== PF3D7_1427400.2 (Uncharacterized protein) in Plasmodium falciparum ==

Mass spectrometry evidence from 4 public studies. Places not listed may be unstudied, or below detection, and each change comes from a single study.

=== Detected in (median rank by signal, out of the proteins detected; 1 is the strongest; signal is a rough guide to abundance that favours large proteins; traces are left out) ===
* gametocytes  #630 of 4300 (1 study)
* cultured cells  #1700 of 3500 (1 study)
* asexual blood stage (Plasmodium falciparum with Homo sapiens)  #3700 of 5900 (1 study)

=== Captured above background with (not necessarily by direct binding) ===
* streptavidin pull-downs from Plasmodium falciparum 3D7 blood-stage parasites expressing 2xFKBP-PfVAP and FRB-miniTurbo; rapalog-induced miniTurbo recruitment to PfVAP vs no rapalog: 2.1× (n=3)